Arabidopsis thaliana At4g37660, AT4g37660/F19F18_150 [AT4G37660]

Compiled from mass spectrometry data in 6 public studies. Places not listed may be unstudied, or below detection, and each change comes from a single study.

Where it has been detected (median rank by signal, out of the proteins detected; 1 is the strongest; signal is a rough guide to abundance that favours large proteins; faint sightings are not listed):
- whole plant	no. 1900 of 7700 (2 studies, 860 to 3000)
- seedling	no. 3800 of 6100 (3 studies, 1200 to 4000)

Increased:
- leaves of mature rosette of Arabidopsis thaliana; ciaf1-1 mutant vs wild type Col-0: 1.5× (n=2)